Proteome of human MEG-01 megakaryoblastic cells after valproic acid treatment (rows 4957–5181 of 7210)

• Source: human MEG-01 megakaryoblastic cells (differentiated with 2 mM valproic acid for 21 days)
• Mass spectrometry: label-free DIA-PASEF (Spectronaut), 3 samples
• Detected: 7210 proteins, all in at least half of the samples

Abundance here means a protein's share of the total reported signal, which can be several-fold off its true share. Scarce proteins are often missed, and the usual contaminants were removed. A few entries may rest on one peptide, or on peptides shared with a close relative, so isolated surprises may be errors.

| Rank | Gene | Protein id | Description | Share (ppm) |
| --- | --- | --- | --- | --- |
| 4957 | ARHGEF10 | O15013 | Rho guanine nucleotide exchange factor 10 | 12 |
| 4958 | ECSIT | Q9BQ95 | Evolutionarily conserved signaling intermediate in Toll pathway, mitochondrial | 12 |
| 4959 | CHPF2 | Q9P2E5 | Chondroitin sulfate glucuronyltransferase | 12 |
| 4960 | FAM177A1 | Q8N128 | Protein FAM177A1 | 12 |
| 4961 | EBP | Q15125 | 3-beta-hydroxysteroid-Delta(8),Delta(7)-isomerase | 12 |
| 4962 | ERG28 | Q9UKR5 | Ergosterol biosynthetic protein 28 homolog | 12 |
| 4963 | JAK2 | O60674 | Tyrosine-protein kinase JAK2 | 12 |
| 4964 | RABGAP1 | Q9Y3P9 | Rab GTPase-activating protein 1 | 12 |
| 4965 | ANKMY2 | Q8IV38 | Ankyrin repeat and MYND domain-containing protein 2 | 12 |
| 4966 | PPP2R5E | Q16537 | Serine/threonine-protein phosphatase 2A 56 kDa regulatory subunit epsilon isoform | 12 |
| 4967 | TMEM177 | Q53S58 | Transmembrane protein 177 | 12 |
| 4968 | TRIM11 | Q96F44 | E3 ubiquitin-protein ligase TRIM11 | 12 |
| 4969 | CTDSPL | O15194 | CTD small phosphatase-like protein | 12 |
| 4970 | FASTKD1 | Q53R41 | FAST kinase domain-containing protein 1, mitochondrial | 12 |
| 4971 | ALG10 | Q5BKT4 | Dol-P-Glc:Glc(2)Man(9)GlcNAc(2)-PP-Dol alpha-1,2-glucosyltransferase | 12 |
| 4972 | APAF1 | O14727 | Apoptotic protease-activating factor 1 | 12 |
| 4973 | ERAL1 | O75616 | GTPase Era, mitochondrial | 12 |
| 4974 | FBXL18 | Q96ME1 | F-box/LRR-repeat protein 18 | 12 |
| 4975 | GPCPD1 | Q9NPB8 | Glycerophosphocholine phosphodiesterase GPCPD1 | 12 |
| 4976 | SUOX | P51687 | Sulfite oxidase, mitochondrial | 12 |
| 4977 | RRAGD | Q9NQL2 | Ras-related GTP-binding protein D | 12 |
| 4978 | HEPH | Q9BQS7 | Hephaestin | 12 |
| 4979 | TLR3 | O15455 | Toll-like receptor 3 | 12 |
| 4980 | KIAA1191 | Q96A73 | Putative monooxygenase p33MONOX | 12 |
| 4981 | INTS13 | Q9NVM9 | Integrator complex subunit 13 | 12 |
| 4982 | CASP6 | P55212 | Caspase-6 | 12 |
| 4983 | GIMAP1 | Q8WWP7 | GTPase IMAP family member 1 | 12 |
| 4984 | RALGAPA1 | Q6GYQ0 | Ral GTPase-activating protein subunit alpha-1 | 12 |
| 4985 | MED11 | Q9P086 | Mediator of RNA polymerase II transcription subunit 11 | 12 |
| 4986 | MFSD1 | Q9H3U5 | Lysosomal dipeptide transporter MFSD1 | 12 |
| 4987 | PEX5 | P50542 | Peroxisomal targeting signal 1 receptor | 12 |
| 4988 | RGPD1/RGPD2 | P0DJD0 | RANBP2-like and GRIP domain-containing protein 1 | 12 |
| 4989 | ENPP3 | O14638 | Ectonucleotide pyrophosphatase/phosphodiesterase family member 3 | 12 |
| 4990 | TOR4A | Q9NXH8 | Torsin-4A | 12 |
| 4991 | METTL2B | Q6P1Q9 | tRNA N(3)-cytidine methyltransferase METTL2B | 12 |
| 4992 | ELP2 | Q6IA86 | Elongator complex protein 2 | 12 |
| 4993 | LSM11 | P83369 | U7 snRNA-associated Sm-like protein LSm11 | 12 |
| 4994 | TUBGCP4 | Q9UGJ1 | Gamma-tubulin complex component 4 | 12 |
| 4995 | AMOTL1 | Q8IY63 | Angiomotin-like protein 1 | 12 |
| 4996 | MBD3 | O95983 | Methyl-CpG-binding domain protein 3 | 12 |
| 4997 | ATG5 | Q9H1Y0 | Autophagy protein 5 | 12 |
| 4998 | UXS1 | Q8NBZ7 | UDP-glucuronic acid decarboxylase 1 | 12 |
| 4999 | SPOUT1 | Q5T280 | 28S rRNA (uridine-N(3))-methyltransferase | 12 |
| 5000 | CWF19L1 | Q69YN2 | CWF19-like protein 1 | 12 |
| 5001 | PHKG2 | P15735 | Phosphorylase b kinase gamma catalytic chain, liver/testis isoform | 12 |
| 5002 | BLTP2 | Q14667 | Bridge-like lipid transfer protein family member 2 | 12 |
| 5003 | DDX19B | Q9UMR2 | ATP-dependent RNA helicase DDX19B | 12 |
| 5004 | UNC13B | O14795 | Protein unc-13 homolog B | 12 |
| 5005 | PRUNE2 | Q8WUY3 | Protein prune homolog 2 | 12 |
| 5006 | MIOS | Q9NXC5 | GATOR2 complex protein MIOS | 12 |
| 5007 | CHMP3 | Q9Y3E7 | Charged multivesicular body protein 3 | 12 |
| 5008 | TCF20 | Q9UGU0 | Transcription factor 20 | 12 |
| 5009 | ZNFX1 | Q9P2E3 | NFX1-type zinc finger-containing protein 1 | 12 |
| 5010 | USP36 | Q9P275 | Ubiquitin carboxyl-terminal hydrolase 36 | 12 |
| 5011 | CNNM4 | Q6P4Q7 | Metal transporter CNNM4 | 12 |
| 5012 | POLR3F | Q9H1D9 | DNA-directed RNA polymerase III subunit RPC6 | 12 |
| 5013 | CYP2A6/CYP2A7/CYP2A13 | P11509 | Cytochrome P450 2A6 | 12 |
| 5014 | POMK | Q9H5K3 | Protein O-mannose kinase | 12 |
| 5015 | TRIM27 | P14373 | Zinc finger protein RFP | 12 |
| 5016 | CRCP | O75575 | DNA-directed RNA polymerase III subunit RPC9 | 12 |
| 5017 | COX11 | Q9Y6N1 | Cytochrome c oxidase assembly protein COX11, mitochondrial | 12 |
| 5018 | RCOR1 | Q9UKL0 | REST corepressor 1 | 12 |
| 5019 | MUSK | O15146 | Muscle, skeletal receptor tyrosine-protein kinase | 12 |
| 5020 | CPD | O75976 | Carboxypeptidase D | 12 |
| 5021 | DLGAP4 | Q9Y2H0 | Disks large-associated protein 4 | 12 |
| 5022 | GPAT3 | Q53EU6 | Glycerol-3-phosphate acyltransferase 3 | 12 |
| 5023 | PRKG2 | Q13237 | cGMP-dependent protein kinase 2 | 12 |
| 5024 | UNK | Q9C0B0 | RING finger protein unkempt homolog | 12 |
| 5025 | NPL | Q9BXD5 | N-acetylneuraminate lyase | 12 |
| 5026 | KMT2D | O14686 | Histone-lysine N-methyltransferase 2D | 12 |
| 5027 | SLC12A4 | Q9UP95 | Solute carrier family 12 member 4 | 12 |
| 5028 | TUBGCP2 | Q9BSJ2 | Gamma-tubulin complex component 2 | 12 |
| 5029 | MTG2 | Q9H4K7 | Mitochondrial ribosome-associated GTPase 2 | 12 |
| 5030 | NEO1 | Q92859 | Neogenin | 12 |
| 5031 | NFATC1 | O95644 | Nuclear factor of activated T-cells, cytoplasmic 1 | 12 |
| 5032 | NME7 | Q9Y5B8 | Nucleoside diphosphate kinase homolog 7 | 12 |
| 5033 | SHOC2 | Q9UQ13 | Leucine-rich repeat protein SHOC-2 | 12 |
| 5034 | MGA | Q8IWI9 | MAX gene-associated protein | 12 |
| 5035 | FUT8 | Q9BYC5 | Alpha-(1,6)-fucosyltransferase | 12 |
| 5036 | SPTB | P11277 | Spectrin beta chain, erythrocytic | 12 |
| 5037 | NCOR1 | O75376 | Nuclear receptor corepressor 1 | 12 |
| 5038 | NUS1 | Q96E22 | Dehydrodolichyl diphosphate synthase complex subunit NUS1 | 12 |
| 5039 | CAPN5 | O15484 | Calpain-5 | 12 |
| 5040 | CD99L2 | Q8TCZ2 | CD99 antigen-like protein 2 | 12 |
| 5041 | RAB34 | Q9BZG1 | Ras-related protein Rab-34 | 12 |
| 5042 | EIF2D | P41214 | Eukaryotic translation initiation factor 2D | 12 |
| 5043 | POLR2I | P36954 | DNA-directed RNA polymerase II subunit RPB9 | 12 |
| 5044 | TBCC | Q15814 | Tubulin-specific chaperone C | 12 |
| 5045 | XXYLT1 | Q8NBI6 | Xyloside xylosyltransferase 1 | 12 |
| 5046 | FUNDC1 | Q8IVP5 | FUN14 domain-containing protein 1 | 12 |
| 5047 | OSBPL6 | Q9BZF3 | Oxysterol-binding protein-related protein 6 | 12 |
| 5048 | PNPLA8 | Q9NP80 | Calcium-independent phospholipase A2-gamma | 12 |
| 5049 | ASXL2 | Q76L83 | Putative Polycomb group protein ASXL2 | 12 |
| 5050 | FCER1A | P12319 | High affinity immunoglobulin epsilon receptor subunit alpha | 12 |
| 5051 | CHEK2 | O96017 | Serine/threonine-protein kinase Chk2 | 12 |
| 5052 | SUGP1 | Q8IWZ8 | SURP and G-patch domain-containing protein 1 | 12 |
| 5053 | EMC8 | O43402 | ER membrane protein complex subunit 8 | 12 |
| 5054 | ATG4B | Q9Y4P1 | Cysteine protease ATG4B | 12 |
| 5055 | RAB38 | P57729 | Ras-related protein Rab-38 | 12 |
| 5056 | ARHGEF18 | Q6ZSZ5 | Rho guanine nucleotide exchange factor 18 | 12 |
| 5057 | MTHFS | P49914 | 5-formyltetrahydrofolate cyclo-ligase | 12 |
| 5058 | SLC38A9 | Q8NBW4 | Neutral amino acid transporter 9 | 12 |
| 5059 | ZNF428 | Q96B54 | Zinc finger protein 428 | 12 |
| 5060 | RPAP1 | Q9BWH6 | RNA polymerase II-associated protein 1 | 12 |
| 5061 | R3HCC1 | Q9Y3T6 | R3H and coiled-coil domain-containing protein 1 | 12 |
| 5062 | MSTO1 | Q9BUK6 | Protein misato homolog 1 | 12 |
| 5063 | FCHO1 | O14526 | F-BAR domain only protein 1 | 12 |
| 5064 | STX16 | O14662 | Syntaxin-16 | 12 |
| 5065 | CASS4 | Q9NQ75 | Cas scaffolding protein family member 4 | 12 |
| 5066 | ASF1A | Q9Y294 | Histone chaperone ASF1A | 12 |
| 5067 | VPS4A | Q9UN37 | Vacuolar protein sorting-associated protein 4A | 12 |
| 5068 | KIAA1143 | Q96AT1 | Uncharacterized protein KIAA1143 | 12 |
| 5069 | USP25 | Q9UHP3 | Ubiquitin carboxyl-terminal hydrolase 25 | 12 |
| 5070 | RARS2 | Q5T160 | Probable arginine--tRNA ligase, mitochondrial | 12 |
| 5071 | OSBPL3 | Q9H4L5 | Oxysterol-binding protein-related protein 3 | 12 |
| 5072 | PCF11 | O94913 | Pre-mRNA cleavage complex 2 protein Pcf11 | 12 |
| 5073 | RASGRP2 | Q7LDG7 | RAS guanyl-releasing protein 2 | 12 |
| 5074 | NFKBIB | Q15653 | NF-kappa-B inhibitor beta | 12 |
| 5075 | MT2A/MT1G/MT1X | P02795 | Metallothionein-2 | 12 |
| 5076 | ITGAM | P11215 | Integrin alpha-M | 12 |
| 5077 | DNAJC21 | Q5F1R6 | DnaJ homolog subfamily C member 21 | 12 |
| 5078 | LYRM2 | Q9NU23 | LYR motif-containing protein 2 | 12 |
| 5079 | RRP36 | Q96EU6 | Ribosomal RNA processing protein 36 homolog | 12 |
| 5080 | WASHC3 | Q9Y3C0 | WASH complex subunit 3 | 12 |
| 5081 | CLIP1 | P30622 | CAP-Gly domain-containing linker protein 1 | 12 |
| 5082 | DYRK1A | Q13627 | Dual specificity tyrosine-phosphorylation-regulated kinase 1A | 12 |
| 5083 | SHTN1 | A0MZ66 | Shootin-1 | 12 |
| 5084 | CSNK1G1 | Q9HCP0 | Casein kinase I isoform gamma-1 | 12 |
| 5085 | PCBD2 | Q9H0N5 | Pterin-4-alpha-carbinolamine dehydratase 2 | 12 |
| 5086 | MRPL33 | O75394 | Large ribosomal subunit protein bL33m | 12 |
| 5087 | KIFAP3 | Q92845 | Kinesin-associated protein 3 | 12 |
| 5088 | PTPRD | P23468 | Receptor-type tyrosine-protein phosphatase delta | 11 |
| 5089 | MTMR12 | Q9C0I1 | Myotubularin-related protein 12 | 11 |
| 5090 | SHPK | Q9UHJ6 | Sedoheptulokinase | 11 |
| 5091 | DHDDS | Q86SQ9 | Dehydrodolichyl diphosphate synthase complex subunit DHDDS | 11 |
| 5092 | PFKFB1 | P16118 | 6-phosphofructo-2-kinase/fructose-2,6-bisphosphatase 1 | 11 |
| 5093 | IL1B | P01584 | Interleukin-1 beta | 11 |
| 5094 | RETREG2 | Q8NC44 | Reticulophagy regulator 2 | 11 |
| 5095 | TMOD1 | P28289 | Tropomodulin-1 | 11 |
| 5096 | GALNT14 | Q96FL9 | Polypeptide N-acetylgalactosaminyltransferase 14 | 11 |
| 5097 | SLC7A1 | P30825 | High affinity cationic amino acid transporter 1 | 11 |
| 5098 | HOMER1 | Q86YM7 | Homer protein homolog 1 | 11 |
| 5099 | NADK | O95544 | NAD kinase | 11 |
| 5100 | SNX14 | Q9Y5W7 | Sorting nexin-14 | 11 |
| 5101 | OSBPL11 | Q9BXB4 | Oxysterol-binding protein-related protein 11 | 11 |
| 5102 | MGAT2 | Q10469 | Alpha-1,6-mannosyl-glycoprotein 2-beta-N-acetylglucosaminyltransferase | 11 |
| 5103 | AGPAT2 | O15120 | 1-acyl-sn-glycerol-3-phosphate acyltransferase beta | 11 |
| 5104 | EDEM1 | Q92611 | ER degradation-enhancing alpha-mannosidase-like protein 1 | 11 |
| 5105 | PDSS2 | Q86YH6 | All trans-polyprenyl-diphosphate synthase PDSS2 | 11 |
| 5106 | EMC7 | Q9NPA0 | Endoplasmic reticulum membrane protein complex subunit 7 | 11 |
| 5107 | MTX3 | Q5HYI7 | Metaxin-3 | 11 |
| 5108 | HSD11B1 | P28845 | 11-beta-hydroxysteroid dehydrogenase 1 | 11 |
| 5109 | ZFYVE27 | Q5T4F4 | Protrudin | 11 |
| 5110 | GSE1 | Q14687 | Genetic suppressor element 1 | 11 |
| 5111 | KIF1C | O43896 | Kinesin-like protein KIF1C | 11 |
| 5112 | RREB1 | Q92766 | Ras-responsive element-binding protein 1 | 11 |
| 5113 | F2RL3 | Q96RI0 | Proteinase-activated receptor 4 | 11 |
| 5114 | MED16 | Q9Y2X0 | Mediator of RNA polymerase II transcription subunit 16 | 11 |
| 5115 | SEPTIN5 | Q99719 | Septin-5 | 11 |
| 5116 | C2orf76 | Q3KRA6 | UPF0538 protein C2orf76 | 11 |
| 5117 | SMPD2 | O60906 | Sphingomyelin phosphodiesterase 2 | 11 |
| 5118 | RNF121 | Q9H920 | E3 ubiquitin ligase RNF121 | 11 |
| 5119 | POLR2M | P0CAP2 | DNA-directed RNA polymerase II subunit GRINL1A | 11 |
| 5120 | RASSF5 | Q8WWW0 | Ras association domain-containing protein 5 | 11 |
| 5121 | ANKLE2 | Q86XL3 | Ankyrin repeat and LEM domain-containing protein 2 | 11 |
| 5122 | INPP4B | O15327 | Inositol polyphosphate 4-phosphatase type II | 11 |
| 5123 | LRRC8D | Q7L1W4 | Volume-regulated anion channel subunit LRRC8D | 11 |
| 5124 | C19orf12 | Q9NSK7 | Protein C19orf12 | 11 |
| 5125 | USP28 | Q96RU2 | Ubiquitin carboxyl-terminal hydrolase 28 | 11 |
| 5126 | ISOC2 | Q96AB3 | Isochorismatase domain-containing protein 2 | 11 |
| 5127 | RICTOR | Q6R327 | Rapamycin-insensitive companion of mTOR | 11 |
| 5128 | FEZ2 | Q9UHY8 | Fasciculation and elongation protein zeta-2 | 11 |
| 5129 | APC | P25054 | Adenomatous polyposis coli protein | 11 |
| 5130 | LRRC1 | Q9BTT6 | Leucine-rich repeat-containing protein 1 | 11 |
| 5131 | TRIM3 | O75382 | Tripartite motif-containing protein 3 | 11 |
| 5132 | ERCC4 | Q92889 | DNA repair endonuclease XPF | 11 |
| 5133 | ZZEF1 | O43149 | Zinc finger ZZ-type and EF-hand domain-containing protein 1 | 11 |
| 5134 | KTI12 | Q96EK9 | Protein KTI12 homolog | 11 |
| 5135 | SIGMAR1 | Q99720 | Sigma non-opioid intracellular receptor 1 | 11 |
| 5136 | ARFGAP3 | Q9NP61 | ADP-ribosylation factor GTPase-activating protein 3 | 11 |
| 5137 | CCNB1 | P14635 | G2/mitotic-specific cyclin-B1 | 11 |
| 5138 | RBM5 | P52756 | RNA-binding protein 5 | 11 |
| 5139 | ZNF691 | Q5VV52 | Zinc finger protein 691 | 11 |
| 5140 | EOGT | Q5NDL2 | EGF domain-specific O-linked N-acetylglucosamine transferase | 11 |
| 5141 | MON1B | Q7L1V2 | Vacuolar fusion protein MON1 homolog B | 11 |
| 5142 | PPTC7 | Q8NI37 | Protein phosphatase PTC7 homolog | 11 |
| 5143 | ARMH3 | Q5T2E6 | Armadillo-like helical domain-containing protein 3 | 11 |
| 5144 | OGFOD1 | Q8N543 | Prolyl 3-hydroxylase OGFOD1 | 11 |
| 5145 | ASPHD2 | Q6ICH7 | Aspartate beta-hydroxylase domain-containing protein 2 | 11 |
| 5146 | LIMD1 | Q9UGP4 | LIM domain-containing protein 1 | 11 |
| 5147 | ULBP1 | Q9BZM6 | UL16-binding protein 1 | 11 |
| 5148 | GZMA | P12544 | Granzyme A | 11 |
| 5149 | FBXL4 | Q9UKA2 | F-box/LRR-repeat protein 4 | 11 |
| 5150 | PHF21A | Q96BD5 | PHD finger protein 21A | 11 |
| 5151 | ATG12 | O94817 | Ubiquitin-like protein ATG12 | 11 |
| 5152 | ZFTRAF1 | P0DTL6 | Zinc finger TRAF-type-containing protein 1 | 11 |
| 5153 | SCAMP1 | O15126 | Secretory carrier-associated membrane protein 1 | 11 |
| 5154 | ATM | Q13315 | Serine-protein kinase ATM | 11 |
| 5155 | PARD6B | Q9BYG5 | Partitioning defective 6 homolog beta | 11 |
| 5156 | MFSD10 | Q14728 | Major facilitator superfamily domain-containing protein 10 | 11 |
| 5157 | NKIRAS1 | Q9NYS0 | NF-kappa-B inhibitor-interacting Ras-like protein 1 | 11 |
| 5158 | INTS7 | Q9NVH2 | Integrator complex subunit 7 | 11 |
| 5159 | SMYD3 | Q9H7B4 | Histone-lysine N-methyltransferase SMYD3 | 11 |
| 5160 | MTERF3 | Q96E29 | Transcription termination factor 3, mitochondrial | 11 |
| 5161 | UBE2A | P49459 | Ubiquitin-conjugating enzyme E2 A | 11 |
| 5162 | UBP1 | Q9NZI7 | Upstream-binding protein 1 | 11 |
| 5163 | RAB6C | Q9H0N0 | Ras-related protein Rab-6C | 11 |
| 5164 | DTNBP1 | Q96EV8 | Dysbindin | 11 |
| 5165 | PCIF1 | Q9H4Z3 | mRNA (2'-O-methyladenosine-N(6)-)-methyltransferase | 11 |
| 5166 | RIOK2 | Q9BVS4 | Serine/threonine-protein kinase RIO2 | 11 |
| 5167 | PPP2R5B | Q15173 | Serine/threonine-protein phosphatase 2A 56 kDa regulatory subunit beta isoform | 11 |
| 5168 | PCGF2 | P35227 | Polycomb group RING finger protein 2 | 11 |
| 5169 | PIK3CB | P42338 | Phosphatidylinositol 4,5-bisphosphate 3-kinase catalytic subunit beta isoform | 11 |
| 5170 | RSBN1L | Q6PCB5 | Lysine-specific demethylase RSBN1L | 11 |
| 5171 | FAM20B | O75063 | Glycosaminoglycan xylosylkinase | 11 |
| 5172 | NSMCE1 | Q8WV22 | Non-structural maintenance of chromosomes element 1 homolog | 11 |
| 5173 | PSMG3 | Q9BT73 | Proteasome assembly chaperone 3 | 11 |
| 5174 | DIP2B | Q9P265 | Disco-interacting protein 2 homolog B | 11 |
| 5175 | NCAPD2 | Q15021 | Condensin complex subunit 1 | 11 |
| 5176 | TMUB2 | Q71RG4 | Transmembrane and ubiquitin-like domain-containing protein 2 | 11 |
| 5177 | ZNF592 | Q92610 | Zinc finger protein 592 | 11 |
| 5178 | SORT1 | Q99523 | Sortilin | 11 |
| 5179 | MRPL42 | Q9Y6G3 | Large ribosomal subunit protein mL42 | 11 |
| 5180 | POLR3B | Q9NW08 | DNA-directed RNA polymerase III subunit RPC2 | 11 |
| 5181 | DPH3 | Q96FX2 | Diphthamide biosynthesis protein 3 | 11 |